# Equus caballus IARS1 isoleucine--tRNA ligase

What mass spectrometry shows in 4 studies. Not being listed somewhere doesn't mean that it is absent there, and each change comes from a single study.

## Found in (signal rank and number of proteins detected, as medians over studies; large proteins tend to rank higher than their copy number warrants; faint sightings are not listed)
- myofibroblasts: rank 300 of 3200 (1 study)
- deep digital flexor tendon: rank 1600 of 3900 (1 study)
- right atrium: rank 1500 of 3000 (1 study)
- left atrium: rank 1500 of 3100 (1 study)
- left ventricle: rank 1500 of 2700 (1 study)
- common digital extensor tendon: rank 1800 of 3800 (1 study)
- superficial digital flexor tendon: rank 2100 of 4600 (1 study)
- articular cartilage: rank 1800 of 3000 (1 study)